## Proteome of the neurointermediate lobe of the pituitary in adult female Sprague Dawley rats given a saline injection (1 to 211 of 6754)

This tissue, the neurointermediate lobe, joins two parts of the pituitary: the posterior lobe, made of axon terminals of hypothalamic neurons that store vasopressin and oxytocin together with supporting pituicytes, and the intermediate lobe, whose melanotrophs produce pro-opiomelanocortin-derived peptides. The female rats served as controls in work on liraglutide, a GLP-1 receptor agonist used against diabetes and obesity, and were given a single intraperitoneal saline injection shortly before the dark phase, then killed 4 to 5 hours afterwards.

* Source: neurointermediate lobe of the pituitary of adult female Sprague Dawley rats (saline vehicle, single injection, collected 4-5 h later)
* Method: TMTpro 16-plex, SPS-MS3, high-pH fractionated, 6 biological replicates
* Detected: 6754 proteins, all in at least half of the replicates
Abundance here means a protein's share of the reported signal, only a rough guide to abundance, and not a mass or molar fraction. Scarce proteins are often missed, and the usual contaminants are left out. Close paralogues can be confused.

| gene | accession | protein | amount (%) |
| --- | --- | --- | --- |
| Pomc | Q8K422 | Pro-opiomelanocortin | 1.2 |
| Oxt | P01179 | Oxytocin-neurophysin 1 | 0.62 |
| Tuba1b | A0A8I6ALV8 | Tubulin alpha-1B chain | 0.62 |
| Avp | P01186 | Vasopressin-neurophysin 2-copeptin | 0.6 |
| Dync1h1 | M0R9X8 | Cytoplasmic dynein 1 heavy chain 1 | 0.44 |
| Tubb5 | P69897 | Tubulin beta-5 chain | 0.4 |
| Ahnak | A0A0G2JUA5 | AHNAK nucleoprotein | 0.38 |
| Sptan1 | P16086 | Spectrin alpha chain, non-erythrocytic 1 | 0.38 |
| Hspa8 | P63018 | Heat shock cognate 71 kDa protein | 0.35 |
| Sptbn1 | G3V6S0 | Spectrin beta chain | 0.31 |
| Eno1-ps1 | M0R5J4 | Phosphopyruvate hydratase | 0.3 |
| Cltc | A0A8I6AGZ0 | Clathrin heavy chain 1 | 0.26 |
| Myh9 | A0A8J8XU90 | Myosin-9 | 0.26 |
| Gapdh | A0A8I6AIZ9 | Glyceraldehyde-3-phosphate dehydrogenase | 0.24 |
| Cpe | Q5U322 | Carboxypeptidase E | 0.24 |
| Plec | A0A0G2K5T2 | Plectin | 0.23 |
| Vat1 | Q3MIE4 | Synaptic vesicle membrane protein VAT-1 homolog | 0.23 |
| Map1b | P15205 | Microtubule-associated protein 1B | 0.22 |
| Scg2 | A0A8I6A821 | Secretogranin 2, isoform CRA_a | 0.22 |
| Dpysl2 | A0A8I6ANE0 | Dihydropyrimidinase-related protein 2 | 0.22 |
| Hsp90ab1 | P34058 | Heat shock protein HSP 90-beta | 0.21 |
| Chgb | A0A8I6AW29 | Secretogranin-1 | 0.2 |
| Hspa5 | P06761 | Endoplasmic reticulum chaperone BiP | 0.2 |
| Ank2 | A0A0G2K6R9 | Ankyrin 2 | 0.19 |
| Eef1a1 | P62630 | Elongation factor 1-alpha 1 | 0.19 |
| Vat1l | M0R3N4 | Vesicle amine transport 1-like | 0.18 |
| Tln1 | A0A8I6ABG6 | Talin 1 | 0.18 |
| A1i3 | P14046 | Alpha-1-inhibitor 3 | 0.18 |
| C3 | M0RBJ7 | Complement C3 | 0.17 |
| Rrbp1 | F1M853 | Ribosome-binding protein 1 | 0.17 |
| Pkm | A0A8I6G5T6 | Pyruvate kinase PKM | 0.17 |
| Hspa4 | O88600 | Heat shock 70 kDa protein 4 | 0.16 |
| Map1a | A0A0G2K5C6 | Microtubule-associated protein 1A | 0.16 |
| Tubb4b | G3V7C6 | Tubulin beta chain | 0.16 |
| Flnb | A0A0G2JXT8 | Filamin B | 0.16 |
| Pgk1 | P16617 | Phosphoglycerate kinase 1 | 0.16 |
| Ckb | P07335 | Creatine kinase B-type | 0.16 |
| Macf1 | A0A8I6ATL8 | Microtubule-actin cross-linking factor 1 | 0.16 |
| Flna | C0JPT7 | Filamin A | 0.16 |
| Syne1 | A0A8I5ZJB9 | Spectrin repeat containing, nuclear envelope 1 | 0.16 |
| Atp5f1b | P10719 | ATP synthase F(1) complex catalytic subunit beta, mitochondrial | 0.16 |
| Fasn | P12785 | Fatty acid synthase | 0.15 |
| Gdi1 | P50398 | Rab GDP dissociation inhibitor alpha | 0.15 |
| Stxbp1 | P61765 | Syntaxin-binding protein 1 | 0.15 |
| A1m | Q63041 | Alpha-1-macroglobulin | 0.14 |
| Calr | P18418 | Calreticulin | 0.14 |
| Ywhae | P62260 | 14-3-3 protein epsilon | 0.14 |
| Myh10 | A0A8I6A5G4 | Myosin-10 | 0.14 |
| Akap12 | Q5QD51 | A-kinase anchor protein 12 | 0.14 |
| Map4 | A0A8I6ART8 | Microtubule-associated protein 4 | 0.13 |
| Iqgap1 | G3V7Q7 | IQ motif containing GTPase activating protein 1 (Predicted), isoform CRA_b | 0.13 |
| Map2 | F1LNK0 | Microtubule-associated protein | 0.13 |
| Hspd1 | P63039 | 60 kDa heat shock protein, mitochondrial | 0.13 |
| Eef2 | P05197 | Elongation factor 2 | 0.13 |
| Pdia3 | A0A8I6GAH4 | Protein disulfide isomerase associated 3, isoform CRA_b | 0.13 |
| Gcn1 | F1LRI5 | GCN1 activator of EIF2AK4 | 0.13 |
| Map6 | Q63560 | Microtubule-associated protein 6 | 0.13 |
| Cand1 | P97536 | Cullin-associated NEDD8-dissociated protein 1 | 0.13 |
| Syn2 | Q63537 | Synapsin-2 | 0.13 |
| Atp5f1a | P15999 | ATP synthase F(1) complex subunit alpha, mitochondrial | 0.12 |
| Clu | A0A0G2K259 | Clusterin | 0.12 |
| Ap2b1 | P62944 | AP-2 complex subunit beta | 0.12 |
| Rps27a | P62982 | Ubiquitin-ribosomal protein eS31 fusion protein | 0.12 |
| Dst | A0A8I5ZQD4 | Dystonin | 0.12 |
| Aldoa | P05065 | Fructose-bisphosphate aldolase A | 0.11 |
| H4c2 | P62804 | Histone H4 | 0.11 |
| Hsp90aa1 | P82995 | Heat shock protein HSP 90-alpha | 0.11 |
| Hadha | Q64428 | Trifunctional enzyme subunit alpha, mitochondrial | 0.11 |
| Actn4 | A0A0G2K013 | Alpha-actinin-4 | 0.11 |
| Atp1a2 | P06686 | Sodium/potassium-transporting ATPase subunit alpha-2 | 0.11 |
| Anxa6 | A0A8I6G4G4 | Annexin A6 | 0.11 |
| Ap2a2 | A0A0G2K943 | AP-2 complex subunit alpha | 0.11 |
| Hist1h2bc | A0A8I6A7P3 | Histone cluster 1, H2bc | 0.11 |
| Pgam1 | P25113 | Phosphoglycerate mutase 1 | 0.11 |
| Stip1 | O35814 | Stress-induced-phosphoprotein 1 | 0.11 |
| P4hb | P04785 | Protein disulfide-isomerase | 0.11 |
| Gsta3 | P04904 | Glutathione S-transferase alpha-3 | 0.11 |
| Scg3 | F1M7L6 | Secretogranin-3 | 0.11 |
| Hspa9 | A0A8I5ZR52 | Stress-70 protein, mitochondrial | 0.11 |
| Ncam1 | A0A8I5ZLW8 | Neural cell adhesion molecule 1 | 0.11 |
| Hsp90b1 | Q66HD0 | Endoplasmin | 0.1 |
| Lrpprc | F1LM33 | Leucine-rich PPR motif-containing protein, mitochondrial | 0.1 |
| Vcp | P46462 | Transitional endoplasmic reticulum ATPase | 0.1 |
| Gpi | Q6P6V0 | Glucose-6-phosphate isomerase | 0.1 |
| Tln2 | A0A8I5Y6H9 | Talin 2 | 0.1 |
| Hsph1 | Q66HA8 | Heat shock protein 105 kDa | 0.1 |
| Vcl | A0A0G2K8V2 | Vinculin | 0.1 |
| Myo5a | A0A0G2K9S4 | Unconventional myosin-Va | 0.1 |
| Cfl1 | P45592 | Cofilin-1 | 0.1 |
| Sptb | A0A8I6AWM3 | Spectrin, beta, erythrocytic | 0.1 |
| Syn1 | P09951 | Synapsin-1 | 0.1 |
| Myh11 | E9PTU4 | Myosin-11 | 0.099 |
| Ptprn2 | A0A8I6AHT8 | Receptor-type tyrosine-protein phosphatase N2 | 0.099 |
| Eno2 | P07323 | Gamma-enolase | 0.098 |
| Aco2 | Q9ER34 | Aconitate hydratase, mitochondrial | 0.098 |
| Atp1a3 | P06687 | Sodium/potassium-transporting ATPase subunit alpha-3 | 0.098 |
| Eprs | A0A8I6G8C4 | Glutamyl-prolyl-tRNA synthetase | 0.097 |
| Hk1 | A0A8I6AJ28 | Hexokinase-1 | 0.095 |
| Atp6v0a1 | P25286 | V-type proton ATPase 116 kDa subunit a 1 | 0.095 |
| Hnrnpk | F8WG62 | Heterogeneous nuclear ribonucleoprotein K | 0.095 |
| Tkt | P50137 | Transketolase | 0.094 |
| Dmxl2 | A0A8I5ZMW1 | Dmx-like 2 | 0.093 |
| Dnm1 | P21575 | Dynamin-1 | 0.093 |
| Mdh1 | O88989 | Malate dehydrogenase, cytoplasmic | 0.093 |
| Tpi1 | P48500 | Triosephosphate isomerase | 0.093 |
| Psap | A0A8I6A1Z1 | Prosaposin | 0.091 |
| Mdh2 | P04636 | Malate dehydrogenase, mitochondrial | 0.09 |
| Pygb | P53534 | Glycogen phosphorylase, brain form | 0.09 |
| Uba1 | Q5U300 | Ubiquitin-like modifier-activating enzyme 1 | 0.09 |
| Calm1 | A0A8I6B409 | Calmodulin-1 | 0.089 |
| Canx | P35565 | Calnexin | 0.088 |
| Immt | A0A0G2JVH4 | MICOS complex subunit MIC60 | 0.088 |
| Dnm1l | O35303 | Dynamin-1-like protein | 0.088 |
| Ywhaz | A0A0G2JV65 | 14-3-3 protein zeta/delta | 0.088 |
| Uggt1 | Q9JLA3 | UDP-glucose:glycoprotein glucosyltransferase 1 | 0.087 |
| Col6a3 | A0A8I6AHL9 | Collagen type VI alpha 3 chain | 0.087 |
| Acly | G3V888 | ATP-citrate synthase | 0.086 |
| Cct5 | Q68FQ0 | T-complex protein 1 subunit epsilon | 0.086 |
| Pdia4 | G3V6T7 | Protein disulfide-isomerase A4 | 0.085 |
| Sphkap | A0A8I6AFF4 | A-kinase anchor protein SPHKAP | 0.085 |
| Ldha | A0A8I5ZX39 | L-lactate dehydrogenase A chain | 0.085 |
| Atp6v1a | D4A133 | H(+)-transporting two-sector ATPase | 0.085 |
| Cadps | A0A8I6B2G7 | Calcium-dependent secretion activator 1 | 0.085 |
| Ktn1 | A0A8I6AHJ4 | Kinectin 1 | 0.085 |
| Atp8a1 | A0A8I5ZXX6 | ATPase phospholipid-transporting 8A1 | 0.084 |
| Opa1 | A0A8I6A517 | Dynamin-like 120 kDa protein, mitochondrial | 0.084 |
| Copa | A0A8I5ZNF1 | COPI coat complex subunit alpha | 0.083 |
| Usp9x | A0A0G2K2C7 | Ubiquitinyl hydrolase 1 | 0.083 |
| Kif5b | Q2PQA9 | Kinesin-1 heavy chain | 0.083 |
| Nos1 | D3ZEW7 | Nitric oxide synthase, brain | 0.082 |
| Snrnp200 | F1LNJ2 | U5 small nuclear ribonucleoprotein 200 kDa helicase | 0.081 |
| Hnrnpu | Q6IMY8 | Heterogeneous nuclear ribonucleoprotein U | 0.081 |
| Ogdh | Q5XI78 | 2-oxoglutarate dehydrogenase complex component E1 | 0.081 |
| Lmna | G3V8L3 | Lamin A, isoform CRA_b | 0.081 |
| Sept7 | A2VCW8 | Septin | 0.081 |
| Msn | A0A8I6ADR3 | Moesin | 0.081 |
| Tubb2a | P85108 | Tubulin beta-2A chain | 0.08 |
| Ranbp2 | A0A8I5YC36 | RAN-binding protein 2 | 0.08 |
| Hyou1 | A0A8J8XLC6 | Hypoxia up-regulated protein 1 | 0.079 |
| Ncl | Q5U328 | Nucleolin | 0.079 |
| Ckap5 | A0A8I6GB38 | Cytoskeleton-associated protein 5 | 0.079 |
| Pcsk1n | G3V6X7 | Proprotein convertase subtilisin/kexin type 1 inhibitor | 0.079 |
| Mia3 | A0A0G2JVM2 | MIA SH3 domain ER export factor 3 | 0.079 |
| Atp1a1 | P06685 | Sodium/potassium-transporting ATPase subunit alpha-1 | 0.079 |
| Pam | P14925 | Peptidylglycine alpha-amidating monooxygenase | 0.079 |
| Ubr4 | F1LQI5 | E3 ubiquitin-protein ligase UBR4 | 0.079 |
| Pfkm | Q52KS1 | ATP-dependent 6-phosphofructokinase | 0.077 |
| Dctn1 | A0A0G2K428 | Dynactin subunit 1 | 0.076 |
| H1-4 | P15865 | Histone H1.4 | 0.076 |
| Itih4 | Q5EBC0 | Inter alpha-trypsin inhibitor, heavy chain 4 | 0.075 |
| Hdlbp | Q3KRF2 | High density lipoprotein binding protein (Vigilin) | 0.075 |
| Vim | P31000 | Vimentin | 0.075 |
| Abca8a | D3ZCF8 | ATP-binding cassette, subfamily A (ABC1), member 8a | 0.074 |
| Kif5c | P56536 | Kinesin heavy chain isoform 5C | 0.074 |
| Huwe1 | A0A8I6A634 | E3 ubiquitin-protein ligase HUWE1 | 0.074 |
| Ppia | P10111 | Peptidyl-prolyl cis-trans isomerase A | 0.074 |
| Arfgef3 | A0A8I5ZMK5 | ARFGEF family member 3 | 0.074 |
| Arcn1 | Q66H80 | Coatomer subunit delta | 0.074 |
| Plxnc1 | A0A8I5ZKT8 | Plexin C1 | 0.073 |
| Sod1 | P07632 | Superoxide dismutase [Cu-Zn] | 0.073 |
| Anxa5 | P14668 | Annexin A5 | 0.073 |
| Akr1a1 | P51635 | Aldo-keto reductase family 1 member A1 | 0.072 |
| Spta1 | D4A678 | Spectrin, alpha, erythrocytic 1 | 0.072 |
| Gstm5 | Q9Z1B2 | Glutathione S-transferase Mu 5 | 0.072 |
| Prpf8 | G3V6H2 | Pre-mRNA processing factor 8, isoform CRA_a | 0.072 |
| Idh2 | P56574 | Isocitrate dehydrogenase [NADP], mitochondrial | 0.071 |
| Golgb1 | G3V6A8 | Golgi autoantigen, golgin subfamily b, macrogolgin 1, isoform CRA_c | 0.071 |
| Numa1 | F1LW91 | Nuclear mitotic apparatus protein 1 | 0.07 |
| Cct3 | Q6P502 | T-complex protein 1 subunit gamma | 0.07 |
| Ppp2r1a | Q5XI34 | Protein phosphatase 2 (Formerly 2A), regulatory subunit A (PR 65), alpha isoform, isoform CRA_a | 0.07 |
| Slc25a4 | Q6P9Y4 | ADP/ATP translocase | 0.07 |
| Cct2 | Q5XIM9 | T-complex protein 1 subunit beta | 0.069 |
| Psmd2 | Q4FZT9 | 26S proteasome non-ATPase regulatory subunit 2 | 0.069 |
| Eea1 | F1LUA1 | Early endosome antigen 1 | 0.068 |
| Ldhb | P42123 | L-lactate dehydrogenase B chain | 0.068 |
| Npepps | F1M9V7 | Aminopeptidase | 0.068 |
| Uchl1 | Q00981 | Ubiquitin carboxyl-terminal hydrolase isozyme L1 | 0.067 |
| Sec31a | Q9Z2Q1 | Protein transport protein Sec31A | 0.067 |
| Gdi2 | P50399 | Rab GDP dissociation inhibitor beta | 0.067 |
| Ctnna1 | Q5U302 | Catenin (Cadherin associated protein), alpha 1 | 0.067 |
| Ctsd | P24268 | Cathepsin D | 0.067 |
| Krt8 | Q10758 | Keratin, type II cytoskeletal 8 | 0.067 |
| Snd1 | Q66X93 | Staphylococcal nuclease domain-containing protein 1 | 0.066 |
| Nsf | A0A8I6AP08 | Vesicle-fusing ATPase | 0.065 |
| Ndufs1 | Q66HF1 | NADH-ubiquinone oxidoreductase 75 kDa subunit, mitochondrial | 0.065 |
| Letm1 | Q5XIN6 | Mitochondrial proton/calcium exchanger protein | 0.065 |
| Pebp1 | A0A8I5ZLC1 | Phosphatidylethanolamine-binding protein 1 | 0.065 |
| Prdx1l1 | A0A0G2K3Z9 | Peroxiredoxin-1 | 0.065 |
| Psmc3 | Q6P6U2 | 26S proteasome regulatory subunit 6A | 0.065 |
| Utrn | A0A8I6AG96 | Utrophin | 0.064 |
| Nnt | Q5BJZ3 | Proton-translocating NAD(P)(+) transhydrogenase | 0.064 |
| Maob | P19643 | Amine oxidase [flavin-containing] B | 0.064 |
| Copb1 | P23514 | Coatomer subunit beta | 0.064 |
| Glg1 | G3V8G5 | Golgi apparatus protein 1 | 0.064 |
| Top2b | A0A8I5Y7L4 | DNA topoisomerase II beta | 0.064 |
| Tcp1 | P28480 | T-complex protein 1 subunit alpha | 0.064 |
| Xpo1 | Q80U96 | Exportin-1 | 0.064 |
| Basp1 | A0A8I6A304 | Brain acid soluble protein 1 | 0.064 |
| Tomm70 | Q75Q39 | Mitochondrial import receptor subunit TOM70 | 0.064 |
| Krt18 | Q5BJY9 | Keratin, type I cytoskeletal 18 | 0.064 |
| Got2 | P00507 | Aspartate aminotransferase, mitochondrial | 0.063 |
| Tpr | A0A8I6ALQ6 | Nucleoprotein TPR | 0.063 |
| Glud1 | P10860 | Glutamate dehydrogenase 1, mitochondrial | 0.063 |
| Cct8 | D4ACB8 | T-complex protein 1 subunit theta | 0.063 |
| Nucb1 | Q63083 | Nucleobindin-1 | 0.063 |
| Cct4 | Q7TPB1 | T-complex protein 1 subunit delta | 0.062 |
| Epb41l3 | A0A8I5Y1G9 | Erythrocyte membrane protein band 4.1-like 3 | 0.062 |
| Wdr1 | Q5RKI0 | WD repeat-containing protein 1 | 0.062 |
| Acta2 | A0A0G2K4M6 | Actin, aortic smooth muscle | 0.062 |
| Arf3 | P61206 | ADP-ribosylation factor 3 | 0.062 |
| Rps4x | P62703 | Small ribosomal subunit protein eS4 | 0.062 |

Pro-opiomelanocortin, oxytocin and vasopressin precursors sit among the most abundant proteins, alongside the granule-processing enzyme carboxypeptidase E, secretogranins and the vesicle-release protein syntaxin-binding protein 1. Plasma and blood-cell proteins, including albumin, haemoglobin, alpha-1-macroglobulin, alpha-1-inhibitor 3 and complement C3, are prominent because the gland is richly vascularised.